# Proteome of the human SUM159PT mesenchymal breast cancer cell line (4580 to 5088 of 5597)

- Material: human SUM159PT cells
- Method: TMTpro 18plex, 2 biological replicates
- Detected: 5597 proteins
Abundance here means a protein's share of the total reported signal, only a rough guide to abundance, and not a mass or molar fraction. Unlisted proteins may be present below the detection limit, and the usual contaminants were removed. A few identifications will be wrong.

| gene | amount (ppm) |
| --- | --- |
| DHX57 | 37 |
| LDLRAP1 | 37 |
| MT-ND1 | 37 |
| TNK1 | 37 |
| PPP2CA | 37 |
| CCDC88A | 37 |
| EMC3 | 37 |
| NDUFA2 | 37 |
| H6PD | 37 |
| TRAPPC12 | 37 |
| COMTD1 | 37 |
| MAN1A1 | 37 |
| ATL2 | 37 |
| PDK2 | 37 |
| LRR1 | 37 |
| PSTPIP2 | 37 |
| CCN1 | 37 |
| C11orf54 | 37 |
| AKAP11 | 36 |
| SMAD5 | 36 |
| GPAM | 36 |
| OSBPL5 | 36 |
| RRN3 | 36 |
| DCAKD | 36 |
| GLTP | 36 |
| SLC39A7 | 36 |
| LAMTOR1 | 36 |
| PLEKHH3 | 36 |
| KIF14 | 36 |
| CDK8 | 36 |
| PLCD3 | 36 |
| RABAC1 | 36 |
| CLMN | 36 |
| RILPL1 | 36 |
| BUD23 | 36 |
| FRMD6 | 36 |
| PDSS2 | 36 |
| PTRHD1 | 36 |
| SYNE3 | 36 |
| RLIM | 36 |
| FADD | 36 |
| TRAPPC1 | 36 |
| EPHX2 | 36 |
| DPY30 | 36 |
| RPF1 | 36 |
| ZNF280D | 36 |
| KRI1 | 36 |
| PANK2 | 36 |
| NOB1 | 36 |
| VPS37B | 36 |
| CRIP2 | 36 |
| ATOX1 | 36 |
| STEAP4 | 36 |
| MEA1 | 36 |
| NECTIN1 | 36 |
| GPAT4 | 36 |
| SNX13 | 36 |
| OGFOD3 | 36 |
| CNOT3 | 36 |
| TFAP4 | 36 |
| TMEM65 | 36 |
| MLXIP | 36 |
| HUS1 | 35 |
| NDUFA7 | 35 |
| LRATD2 | 35 |
| MARCHF5 | 35 |
| SPANXB1 | 35 |
| GEMIN6 | 35 |
| DFFB | 35 |
| SEPHS2 | 35 |
| CENPM | 35 |
| UBE3D | 35 |
| ZFYVE1 | 35 |
| SLC26A2 | 35 |
| PRKACA | 35 |
| FAM83A | 35 |
| WDCP | 35 |
| MRM3 | 35 |
| ALG9 | 35 |
| TMEM135 | 35 |
| HPS5 | 35 |
| CHLSN | 35 |
| WASF1 | 35 |
| EPM2AIP1 | 35 |
| MTCL1 | 35 |
| RAB24 | 35 |
| RBSN | 35 |
| CKB | 35 |
| RPS6KA5 | 35 |
| NDUFB3 | 35 |
| UQCRQ | 35 |
| EPG5 | 35 |
| EIF1B | 35 |
| CCNT1 | 35 |
| MRPL58 | 35 |
| TMEM11 | 35 |
| CREG1 | 35 |
| ABCD1 | 35 |
| NDUFA12 | 35 |
| LDAF1 | 35 |
| BLOC1S2 | 35 |
| RPL29 | 35 |
| HDGFL3 | 35 |
| TDG | 35 |
| BOLA1 | 35 |
| DR1 | 35 |
| ZNF451 | 35 |
| UBL5 | 35 |
| IMP4 | 34 |
| MAP1LC3B | 34 |
| RIOX1 | 34 |
| RPS6KA4 | 34 |
| ALG11 | 34 |
| NME6 | 34 |
| SHPRH | 34 |
| GNA12 | 34 |
| PAM16 | 34 |
| C2CD2L | 34 |
| RPE | 34 |
| ZNF507 | 34 |
| BLTP3B | 34 |
| ZBED6 | 34 |
| RNF170 | 34 |
| BRIP1 | 34 |
| PGS1 | 34 |
| NDUFAF3 | 34 |
| ZNF185 | 34 |
| ABCD4 | 34 |
| POMK | 34 |
| UBE2Q2 | 34 |
| ZWINT | 34 |
| TMED1 | 34 |
| OBSL1 | 34 |
| RFXANK | 34 |
| DNAJA3 | 34 |
| SURF1 | 34 |
| NUP42 | 34 |
| ALG2 | 34 |
| FAM8A1 | 34 |
| CRTC2 | 34 |
| REEP3 | 34 |
| PLEKHG4 | 34 |
| MBNL2 | 34 |
| PKP2 | 34 |
| SEMA7A | 34 |
| WWP1 | 34 |
| PHACTR4 | 34 |
| RASSF7 | 34 |
| CIAO2A | 34 |
| TMEM41A | 34 |
| RNF25 | 34 |
| RRAS2 | 34 |
| SMG6 | 33 |
| DMXL1 | 33 |
| DCAF7 | 33 |
| GTF2A1 | 33 |
| AGO1 | 33 |
| TMEM164 | 33 |
| RUNDC1 | 33 |
| TGS1 | 33 |
| FDX1 | 33 |
| GLCCI1 | 33 |
| TBCC | 33 |
| SERINC1 | 33 |
| SYNJ1 | 33 |
| TMED7 | 33 |
| HIKESHI | 33 |
| APLP2 | 33 |
| TIGAR | 33 |
| GHDC | 33 |
| MYL6B | 33 |
| TXN2 | 33 |
| PUM2 | 33 |
| USP20 | 33 |
| SCO1 | 33 |
| POLA2 | 33 |
| ARRB1 | 33 |
| PTRH1 | 33 |
| CCDC174 | 33 |
| IAH1 | 33 |
| SATB2 | 33 |
| NUDT3 | 33 |
| DNA2 | 33 |
| HMGCL | 33 |
| NSUN6 | 33 |
| KMT2D | 33 |
| TTC39B | 33 |
| HAX1 | 32 |
| GTF3C3 | 32 |
| MFN2 | 32 |
| THOC6 | 32 |
| MED29 | 32 |
| RHOB | 32 |
| TAX1BP1 | 32 |
| TIMM23 | 32 |
| ABCA12 | 32 |
| VGLL4 | 32 |
| DMAP1 | 32 |
| KIF15 | 32 |
| UBXN6 | 32 |
| ADO | 32 |
| AP1S2 | 32 |
| ANTXR2 | 32 |
| AP4M1 | 32 |
| KIN | 32 |
| SHCBP1 | 32 |
| DNPH1 | 32 |
| RMI1 | 32 |
| ZNF148 | 32 |
| COQ5 | 32 |
| PIGN | 32 |
| ACBD6 | 32 |
| HS2ST1 | 32 |
| RNPS1 | 32 |
| POLR2J | 32 |
| MAPKAPK3 | 32 |
| KAT2A | 32 |
| SSH1 | 32 |
| DTNBP1 | 32 |
| ANKRD13A | 32 |
| INTS15 | 32 |
| SORBS3 | 32 |
| IFIT3 | 32 |
| GGA1 | 32 |
| ATG101 | 32 |
| CDR2L | 32 |
| ARL6IP4 | 32 |
| TRPS1 | 32 |
| PDK1 | 32 |
| ZNHIT2 | 32 |
| SLC35F6 | 32 |
| ZC3HAV1L | 32 |
| CERS5 | 32 |
| SLC35A3 | 32 |
| SIRT1 | 31 |
| FERMT1 | 31 |
| NAA20 | 31 |
| MAP4K4 | 31 |
| DENND1A | 31 |
| BSPRY | 31 |
| ESRRA | 31 |
| MOCS1 | 31 |
| SMARCAL1 | 31 |
| TTC17 | 31 |
| INPP5K | 31 |
| UNC93B1 | 31 |
| JMJD1C | 31 |
| CD74 | 31 |
| AP3M2 | 31 |
| IQGAP2 | 31 |
| SLC25A44 | 31 |
| NAV2 | 31 |
| ZNF806 | 31 |
| ARL6IP1 | 31 |
| MARS2 | 31 |
| NF2 | 31 |
| ZNF532 | 31 |
| RC3H2 | 31 |
| GOSR1 | 31 |
| NECTIN2 | 31 |
| AP2S1 | 31 |
| EIF4EBP1 | 31 |
| UBB | 31 |
| PM20D2 | 31 |
| ARHGAP4 | 31 |
| NRF1 | 31 |
| OSBPL6 | 31 |
| LSM7 | 31 |
| RAP2C | 31 |
| SLC1A4 | 31 |
| ABHD12 | 31 |
| FOSL1 | 30 |
| CLOCK | 30 |
| ZNRD2 | 30 |
| ZFYVE26 | 30 |
| ERH | 30 |
| OTUB2 | 30 |
| GUK1 | 30 |
| AP4B1 | 30 |
| GGA2 | 30 |
| C7orf25 | 30 |
| VPS4A | 30 |
| MGLL | 30 |
| RAB29 | 30 |
| APTX | 30 |
| MPV17L2 | 30 |
| IBTK | 30 |
| KDM5A | 30 |
| PAAF1 | 30 |
| CEP250 | 30 |
| TPD52L1 | 30 |
| COPS7A | 30 |
| SLBP | 30 |
| MPV17 | 30 |
| CERS6 | 30 |
| COBLL1 | 30 |
| GLRX5 | 30 |
| CDCA2 | 30 |
| ZHX1 | 30 |
| ELP4 | 30 |
| RDH14 | 30 |
| MCUB | 30 |
| BMP2K | 30 |
| TAF4 | 30 |
| RAB22A | 30 |
| PRUNE1 | 30 |
| ARAF | 30 |
| GMPR2 | 30 |
| GCSH | 30 |
| CKAP2 | 30 |
| EXOSC8 | 30 |
| MTFMT | 30 |
| CHAC2 | 30 |
| RAB20 | 30 |
| MTAP | 29 |
| GALNS | 29 |
| RNF123 | 29 |
| ALG13 | 29 |
| ATP6V1G1 | 29 |
| PGGT1B | 29 |
| NAA38 | 29 |
| TRMT10A | 29 |
| ZNHIT3 | 29 |
| ITPRIP | 29 |
| NIT1 | 29 |
| GOLGA7 | 29 |
| KIF16B | 29 |
| CNKSR1 | 29 |
| TMEM168 | 29 |
| TAF9 | 29 |
| PIK3R2 | 29 |
| NBEAL1 | 29 |
| GLYATL2 | 29 |
| RBM18 | 29 |
| TAF9B | 29 |
| SPIN1 | 29 |
| WDR37 | 29 |
| IMPACT | 29 |
| RBM8A | 29 |
| FASTKD3 | 29 |
| SLC25A21 | 29 |
| PRPF40B | 29 |
| MRPS30 | 29 |
| PISD | 29 |
| RAB25 | 29 |
| ATP10D | 29 |
| KMT2C | 29 |
| STIL | 29 |
| SMYD2 | 29 |
| RALB | 29 |
| RAB3C | 29 |
| COX6B1 | 29 |
| HIF1AN | 29 |
| H3-3A | 29 |
| JADE3 | 29 |
| OSBPL10 | 29 |
| ADD3 | 29 |
| ZMYND11 | 29 |
| FRMD8 | 29 |
| NMNAT1 | 29 |
| NR2C1 | 29 |
| PLEKHA1 | 28 |
| CAB39L | 28 |
| POF1B | 28 |
| CLP1 | 28 |
| EZH2 | 28 |
| KATNB1 | 28 |
| SMURF2 | 28 |
| ABCB8 | 28 |
| POTEJ | 28 |
| POLR3D | 28 |
| CCDC186 | 28 |
| FAM177A1 | 28 |
| PAPOLG | 28 |
| CDKN2C | 28 |
| AURKA | 28 |
| FOXO3 | 28 |
| REEP4 | 28 |
| CHMP5 | 28 |
| ZNF318 | 28 |
| LSM14A | 28 |
| MORF4L2 | 28 |
| MLLT6 | 28 |
| TMEM63A | 28 |
| CAMKK2 | 28 |
| WDR4 | 28 |
| RAD51B | 28 |
| PTK2B | 28 |
| SURF2 | 28 |
| TGFBRAP1 | 28 |
| HYPK | 28 |
| ARL8B | 28 |
| TTC38 | 28 |
| HEATR6 | 28 |
| CUX1 | 28 |
| NPEPL1 | 28 |
| BLM | 28 |
| PPP1R13B | 28 |
| CNOT6 | 28 |
| STYX | 28 |
| GPATCH2 | 27 |
| MRPL55 | 27 |
| KMO | 27 |
| ZFP36L2 | 27 |
| PIK3CB | 27 |
| COMMD10 | 27 |
| CMIP | 27 |
| FIGNL1 | 27 |
| BRCA1 | 27 |
| DNAJB4 | 27 |
| ZNF592 | 27 |
| NUDT12 | 27 |
| TBC1D8B | 27 |
| CRLF3 | 27 |
| ZNF511 | 27 |
| MPPE1 | 27 |
| CD36 | 27 |
| NR2C2 | 27 |
| TRIM11 | 27 |
| RELB | 27 |
| NDUFB6 | 27 |
| CADPS2 | 27 |
| CKS1B | 27 |
| MFAP1 | 27 |
| RIC8B | 27 |
| ISYNA1 | 27 |
| LPIN2 | 27 |
| FXN | 27 |
| BCL10 | 27 |
| NMT2 | 27 |
| ARL2BP | 27 |
| CDC42EP4 | 27 |
| WWC1 | 27 |
| DHRS13 | 27 |
| PTER | 27 |
| NMRK1 | 27 |
| MASTL | 27 |
| METTL4 | 27 |
| DALRD3 | 27 |
| SEPTIN5 | 27 |
| MACROD1 | 27 |
| TENT4A | 27 |
| DAAM1 | 27 |
| MRGBP | 27 |
| COBL | 27 |
| TMED5 | 26 |
| MDP1 | 26 |
| SLC39A1 | 26 |
| MRPS18A | 26 |
| PACSIN3 | 26 |
| ZDHHC21 | 26 |
| CDCA8 | 26 |
| MED10 | 26 |
| RNF145 | 26 |
| MAP4K2 | 26 |
| MTO1 | 26 |
| PHC3 | 26 |
| NDUFB4 | 26 |
| CDKN2AIPNL | 26 |
| BRF1 | 26 |
| LCLAT1 | 26 |
| BIN3 | 26 |
| ISOC2 | 26 |
| PFKFB2 | 26 |
| PROM2 | 26 |
| AKT3 | 26 |
| CTSZ | 26 |
| UBAP1 | 26 |
| TIMM29 | 26 |
| RBL1 | 26 |
| SPRTN | 26 |
| PCED1B | 26 |
| VASN | 26 |
| COQ8B | 26 |
| TSC1 | 26 |
| ICA1 | 26 |
| FAM234A | 26 |
| C1orf52 | 26 |
| PLPP6 | 26 |
| YEATS2 | 26 |
| CENPV | 25 |
| ABHD4 | 25 |
| NT5DC3 | 25 |
| KIAA1191 | 25 |
| TAF3 | 25 |
| PWWP2A | 25 |
| ALDH5A1 | 25 |
| ATAD2B | 25 |
| CD9 | 25 |
| FBXL8 | 25 |
| EMC8 | 25 |
| FA2H | 25 |
| SUMF1 | 25 |
| SNX25 | 25 |
| CKAP2L | 25 |
| ACSS3 | 25 |
| FOSL2 | 25 |
| DVL1 | 25 |
| PPP1CA | 25 |
| ISY1 | 25 |
| ASH1L | 25 |
| CLGN | 25 |
| CHM | 25 |
| GDAP2 | 25 |
| PTGES | 25 |
| KLRG2 | 25 |
| GRPEL2 | 25 |
| DGKZ | 25 |
| SRXN1 | 25 |